== Elp6, Elongator complex protein 6 in Drosophila melanogaster ==

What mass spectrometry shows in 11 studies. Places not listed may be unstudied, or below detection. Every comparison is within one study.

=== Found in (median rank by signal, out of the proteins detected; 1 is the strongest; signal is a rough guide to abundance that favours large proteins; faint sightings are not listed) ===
  preblastoderm embryo extract	rank 460 of 2500 (1 study)
  embryo	rank 530 of 1600 (1 study)
  testis	rank 1400 of 5700 (1 study)
  S2R+ cells	rank 1700 of 4200 (1 study)
  whole body	rank 2300 of 4900 (2 studies, 1900 to 2600)
  midgut	rank 1600 of 2400 (1 study)
  larva	rank 2800 of 5100 (2 studies, 2500 to 3200)
  prepupa	rank 3800 of 6900 (1 study)

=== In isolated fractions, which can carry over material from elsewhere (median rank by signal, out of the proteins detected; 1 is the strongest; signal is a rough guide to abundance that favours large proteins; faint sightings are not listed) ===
  L2-4 cells, cytoplasm	rank 640 of 3300 (1 study)
  L2-4 cells, membranes	rank 990 of 3900 (1 study)
  L2-4 cells, soluble nuclear extract	rank 990 of 3800 (1 study)

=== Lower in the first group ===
  salm knockdown vs wild type [indirect flight muscles of adult Drosophila melanogaster]: 1.4x (n=2)

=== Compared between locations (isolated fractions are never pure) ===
  jump muscle vs flight muscle [Drosophila melanogaster]: 1.7x lower (n=2)